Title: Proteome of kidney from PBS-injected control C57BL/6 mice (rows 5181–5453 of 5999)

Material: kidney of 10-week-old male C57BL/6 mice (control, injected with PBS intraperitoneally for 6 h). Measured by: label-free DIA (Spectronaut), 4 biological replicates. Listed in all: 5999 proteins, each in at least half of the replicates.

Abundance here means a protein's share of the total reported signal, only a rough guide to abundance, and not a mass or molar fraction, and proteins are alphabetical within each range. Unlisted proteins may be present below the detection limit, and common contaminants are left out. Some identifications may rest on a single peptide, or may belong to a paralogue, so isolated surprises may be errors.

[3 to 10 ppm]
gene,description
Afap1l2,Actin filament-associated protein 1-like 2
Arhgap31,Rho GTPase-activating protein 31
Atg9a,Autophagy-related protein 9A
Bcap29,B-cell receptor-associated protein 29
Ccdc186,Coiled-coil domain-containing protein 186
Dnm1,Dynamin-1
Dph1,2-(3-amino-3-carboxypropyl)histidine synthase subunit 1
Galnt14,Polypeptide N-acetylgalactosaminyltransferase 14
Itga2,Integrin alpha-2
Kifc3,Kinesin-like protein KIFC3
Mau2,MAU2 chromatid cohesion factor homolog
Nf2,Merlin
Pard3,Partitioning defective 3 homolog
Pik3ca,"Phosphatidylinositol 4,5-bisphosphate 3-kinase catalytic subunit alpha isoform"
Ppie,Peptidyl-prolyl cis-trans isomerase E
Prmt7,Protein arginine N-methyltransferase 7
Pus7,Pseudouridylate synthase 7 homolog
Rnase4,Ribonuclease 4
Rspry1,RING finger and SPRY domain-containing protein 1
Smim8,Small integral membrane protein 8
Syne3,Nesprin-3
Txndc11,Thioredoxin domain-containing protein 11
Ypel5,Protein yippee-like 5
Zcchc17,Zinc finger CCHC domain-containing protein 17

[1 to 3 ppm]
gene,description
Acacb,Acetyl-CoA carboxylase 2
Acbd6,Acyl-CoA-binding domain-containing protein 6
Actr1b,Beta-centractin
Adgre5,Adhesion G protein-coupled receptor E5
Adissp,Adipose-secreted signaling protein
Afap1l1,Actin filament-associated protein 1-like 1
Afg2a,ATPase family gene 2 protein homolog A
Akap8l,A-kinase anchor protein 8-like
Alg1,Chitobiosyldiphosphodolichol beta-mannosyltransferase
Amy2a5,Pancreatic alpha-amylase 2a5
Angptl2,Angiopoietin-related protein 2
Ankle2,Ankyrin repeat and LEM domain-containing protein 2
Ap4e1,AP-4 complex subunit epsilon-1
Arap1,"Arf-GAP with Rho-GAP domain, ANK repeat and PH domain-containing protein 1"
Arfrp1,ADP-ribosylation factor-related protein 1
Arhgap10,Rho GTPase-activating protein 10
Arhgap22,Rho GTPase-activating protein 22
Arhgef17,Rho guanine nucleotide exchange factor 17
Arhgef40,Rho guanine nucleotide exchange factor 40
Arid2,AT-rich interactive domain-containing protein 2
Arpp19/Ensa,cAMP-regulated phosphoprotein 19
Atg4b,Cysteine protease ATG4B
Atp12a,Potassium-transporting ATPase alpha chain 2
Babam1,BRISC and BRCA1-A complex member 1
Bicd2,Protein bicaudal D homolog 2
Bin2,Bridging integrator 2
Birc2,Baculoviral IAP repeat-containing protein 2
Bltp1,Bridge-like lipid transfer protein family member 1
Borcs7,BLOC-1-related complex subunit 7
Bscl2,Seipin
Camk1d,Calcium/calmodulin-dependent protein kinase type 1D
Cant1,Soluble calcium-activated nucleotidase 1
Caskin2,Caskin-2
Ccdc172,Coiled-coil domain-containing protein 172
Ccdc50,Coiled-coil domain-containing protein 50
Cdk5rap1,Mitochondrial tRNA methylthiotransferase CDK5RAP1
Cds2,Phosphatidate cytidylyltransferase 2
Cemip2,Cell surface hyaluronidase
Ces1,Liver carboxylesterase 1
Chm,Rab proteins geranylgeranyltransferase component A 1
Cln3,Battenin
Clock,Circadian locomoter output cycles protein kaput
Cmss1,Protein CMSS1
Cmtm6,CKLF-like MARVEL transmembrane domain-containing protein 6
Cnot2,CCR4-NOT transcription complex subunit 2
Cog2,Conserved oligomeric Golgi complex subunit 2
Cog8,Conserved oligomeric Golgi complex subunit 8
Colec12,Collectin-12
Cpeb4,Cytoplasmic polyadenylation element-binding protein 4
Csnk1g1,Casein kinase I isoform gamma-1
Cuedc1,CUE domain-containing protein 1
Cwc22,Pre-mRNA-splicing factor CWC22 homolog
Cwf19l1,CWF19-like protein 1
Defa20,Alpha-defensin 20
Dennd2b,DENN domain-containing protein 2B
Dennd5b,DENN domain-containing protein 5B
Dgkq,Diacylglycerol kinase theta
Dido1,Death-inducer obliterator 1
Dlg3,Disks large homolog 3
Dnaaf5,Dynein axonemal assembly factor 5
Dnaaf9,Dynein axonemal assembly factor 9
Dock2,Dedicator of cytokinesis protein 2
Ebna1bp2,Probable rRNA-processing protein EBP2
Eed,Polycomb protein EED
Eif2ak4,eIF-2-alpha kinase GCN2
Elp4,Elongator complex protein 4
Emc9,ER membrane protein complex subunit 9
Enpp6,Glycerophosphocholine cholinephosphodiesterase ENPP6
Ercc3,General transcription and DNA repair factor IIH helicase/translocase subunit XPB
Ercc4,DNA repair endonuclease XPF
Esrrg,Estrogen-related receptor gamma
Evc,EvC complex member EVC
Exosc2,Exosome complex component RRP4
Fam114a1,Protein Noxp20
Fbxo21,F-box only protein 21
Fer,Tyrosine-protein kinase Fer
Focad,Focadhesin
Fut9,4-galactosyl-N-acetylglucosaminide 3-alpha-L-fucosyltransferase 9
Fyb1,FYN-binding protein 1
Fzd7,Frizzled-7
Gab1,GRB2-associated-binding protein 1
Galnt12,Polypeptide N-acetylgalactosaminyltransferase 12
Gdpgp1,GDP-D-glucose phosphorylase 1
Gga3,ADP-ribosylation factor-binding protein GGA3
Ggcx,Vitamin K-dependent gamma-carboxylase
Gigyf1,GRB10-interacting GYF protein 1
Gle1,mRNA export factor GLE1
Golt1a,Vesicle transport protein GOT1A
Gosr1,Golgi SNAP receptor complex member 1
Gpaa1,GPI-anchor transamidase component GPAA1
Gprin3,G protein-regulated inducer of neurite outgrowth 3
Gtpbp10,GTP-binding protein 10
Hdac3,Histone deacetylase 3
Heph,Hephaestin
Ifit1,Antiviral innate immune response effector IFIT1
Ifit2,Interferon-induced protein with tetratricopeptide repeats 2
Inpp4a,Inositol polyphosphate-4-phosphatase type I A
Ints10,Integrator complex subunit 10
Ints14,Integrator complex subunit 14
Ints5,Integrator complex subunit 5
Itgb2,Integrin beta-2
Itgb3,Integrin beta-3
Kat7,Histone acetyltransferase KAT7
Kcnab2,Voltage-gated potassium channel subunit beta-2
Kctd10,BTB/POZ domain-containing adapter for CUL3-mediated RhoA degradation protein 3
Kin,DNA/RNA-binding protein KIN17
Klhdc2,Kelch domain-containing protein 2
Lgals9,Galectin-9
Loxl4,Lysyl oxidase homolog 4
Lpar1,Lysophosphatidic acid receptor 1
Lpin2,Phosphatidate phosphatase LPIN2
Lrmda,Leucine-rich melanocyte differentiation-associated protein
Lrrc58,Leucine-rich repeat-containing protein 58
Lsm5,U6 snRNA-associated Sm-like protein LSm5
Lyz2,Lysozyme C-2
Mafg,Transcription factor MafG
Malt1,Mucosa-associated lymphoid tissue lymphoma translocation protein 1 homolog
Map3k15,Mitogen-activated protein kinase kinase kinase 15
Map3k2,Mitogen-activated protein kinase kinase kinase 2
Map4k5,Mitogen-activated protein kinase kinase kinase kinase 5
Mbd3,Methyl-CpG-binding domain protein 3
Mboat2,Membrane-bound glycerophospholipid O-acyltransferase 2
Mkrn1,E3 ubiquitin-protein ligase makorin-1
Mnat1,CDK-activating kinase assembly factor MAT1
Mst1,Hepatocyte growth factor-like protein
mt-Co3,Cytochrome c oxidase subunit 3
Mtfr1l,Mitochondrial fission regulator 1-like
Mthfd1l,"Monofunctional C1-tetrahydrofolate synthase, mitochondrial"
Mtmr11,Myotubularin-related protein 11
Mycbp2,E3 ubiquitin-protein ligase MYCBP2
Myo1f,Unconventional myosin-If
Myzap,Myocardial zonula adherens protein
Ncbp3,Nuclear cap-binding protein subunit 3
Ncdn,Neurochondrin
Ncor1,Nuclear receptor corepressor 1
Nfkbib,NF-kappa-B inhibitor beta
Nlrp10,"NACHT, LRR and PYD domains-containing protein 10"
Nsd3,Histone-lysine N-methyltransferase NSD3
Nsun6,tRNA (cytosine(72)-C(5))-methyltransferase NSUN6
Ocrl,Inositol polyphosphate 5-phosphatase OCRL
Otud7b,OTU domain-containing protein 7B
P01746,Ig heavy chain V region 93G7
Pacs2,Phosphofurin acidic cluster sorting protein 2
Pan3,PAN2-PAN3 deadenylation complex subunit Pan3
Pard3b,Partitioning defective 3 homolog B
Paxbp1,PAX3- and PAX7-binding protein 1
Pdcd11,Protein RRP5 homolog
Pdcd2,Programmed cell death protein 2
Phkg2,"Phosphorylase b kinase gamma catalytic chain, liver/testis isoform"
Pi4k2b,Phosphatidylinositol 4-kinase type 2-beta
Pja1,E3 ubiquitin-protein ligase Praja-1
Pla2g15,Lysosomal phospholipase A and acyltransferase
Plekhm2,Pleckstrin homology domain-containing family M member 2
Plxna1,Plexin-A1
Polr1f,DNA-directed RNA polymerase I subunit RPA43
Polr2i,DNA-directed RNA polymerase II subunit RPB9
Ppan,Suppressor of SWI4 1 homolog
Ppip5k2,Inositol hexakisphosphate and diphosphoinositol-pentakisphosphate kinase 2
Ppp1r1b,Protein phosphatase 1 regulatory subunit 1B
Ppt1,Palmitoyl-protein thioesterase 1
Prkd1/Prkd2,Serine/threonine-protein kinase D1
Prpf40a,Pre-mRNA-processing factor 40 homolog A
Ptpn21,Tyrosine-protein phosphatase non-receptor type 21
Ptprc,Receptor-type tyrosine-protein phosphatase C
Ptprg,Receptor-type tyrosine-protein phosphatase gamma
Pum3,Pumilio homolog 3
Q5EBG8,Uncharacterized protein C1orf50 homolog
Qpctl,Glutaminyl-peptide cyclotransferase-like protein
Rassf6,Ras association domain-containing protein 6
Rbm15,RNA-binding protein 15
Rbm7,RNA-binding protein 7
Rbms1,"RNA-binding motif, single-stranded-interacting protein 1"
Rbsn,Rabenosyn-5
Reck,Reversion-inducing cysteine-rich protein with Kazal motifs
Rerg,Ras-related and estrogen-regulated growth inhibitor
Rhpn1,Rhophilin-1
Riok3,Serine/threonine-protein kinase RIO3
Rnf149,E3 ubiquitin-protein ligase RNF149
Rps6kb1,Ribosomal protein S6 kinase beta-1
Rtn1,Reticulon-1
Sbf2,Myotubularin-related protein 13
Scaf4,SR-related and CTD-associated factor 4
Scamp2,Secretory carrier-associated membrane protein 2
Sec14l1,SEC14-like protein 1
Sec14l2,SEC14-like protein 2
Sec14l4,SEC14-like protein 4
Seh1l,Nucleoporin SEH1
Sephs2,"Selenide, water dikinase 2"
Serpina7,Thyroxine-binding globulin
Shroom2,Protein Shroom2
Siglec1,Sialoadhesin
Sin3b,Paired amphipathic helix protein Sin3b
Sirpa,Tyrosine-protein phosphatase non-receptor type substrate 1
Slc25a40,Mitochondrial glutathione transporter SLC25A40
Slc6a9,Sodium- and chloride-dependent glycine transporter 1
Smap1,Stromal membrane-associated protein 1
Smg7,Nonsense-mediated mRNA decay factor SMG7
Smndc1,Survival of motor neuron-related-splicing factor 30
Smtnl2,Smoothelin-like protein 2
Snrpg,Small nuclear ribonucleoprotein G
Sp3,Transcription factor Sp3
Sparcl1,SPARC-like protein 1
Srd5a3,Polyprenal reductase
Stradb,STE20-related kinase adapter protein beta
Syn2,Synapsin-2
Tars3,"Threonine--tRNA ligase 2, cytoplasmic"
Tbc1d2b,TBC1 domain family member 2B
Tbk1,Serine/threonine-protein kinase TBK1
Tbl1xr1,F-box-like/WD repeat-containing protein TBL1XR1
Tcp11l2,T-complex protein 11-like protein 2
Tdrp,Testis development-related protein
Tek,Angiopoietin-1 receptor
Tep1,Telomerase protein component 1
Tex2,Testis-expressed protein 2
Thoc7,THO complex subunit 7 homolog
Timp2,Metalloproteinase inhibitor 2
Tle5,TLE family member 5
Tmem179b,Transmembrane protein 179B
Tmtc3,Protein O-mannosyl-transferase TMTC3
Tnfaip8l2,Tumor necrosis factor alpha-induced protein 8-like protein 2
Trak1,Trafficking kinesin-binding protein 1
Trim24,Transcription intermediary factor 1-alpha
Trmt11,tRNA (guanine(10)-N(2))-methyltransferase TRMT11
Trmt1l,tRNA (guanine(27)-N(2))-dimethyltransferase
Trmt6,tRNA (adenine(58)-N(1))-methyltransferase non-catalytic subunit TRM6
Trpc2,Short transient receptor potential channel 2
Ttll7,Tubulin polyglutamylase TTLL7
Tubb4a,Tubulin beta-4A chain
Tut7,Terminal uridylyltransferase 7
Tyw1,S-adenosyl-L-methionine-dependent tRNA 4-demethylwyosine synthase TYW1
Uqcc4,Ubiquinol-cytochrome c reductase complex assembly factor 4
Uri1,Unconventional prefoldin RPB5 interactor
Utp20,Small subunit processome component 20 homolog
Vamp4,Vesicle-associated membrane protein 4
Vldlr,Very low-density lipoprotein receptor
Vrk1,Serine/threonine-protein kinase VRK1
Wapl,Wings apart-like protein homolog
Wdr41,WD repeat-containing protein 41
Wdr77,Methylosome protein WDR77
Xrcc1,DNA repair protein XRCC1
Xrcc4,DNA repair protein XRCC4
Ybx3,Y-box-binding protein 3
Zc3h13,Zinc finger CCCH domain-containing protein 13
Zfp91,E3 ubiquitin-protein ligase ZFP91
Zfyve27,Protrudin
Zmat2,Zinc finger matrin-type protein 2
Znf185,Zinc finger protein 185
Znf598,E3 ubiquitin-protein ligase ZNF598
Zyg11b,Protein zyg-11 homolog B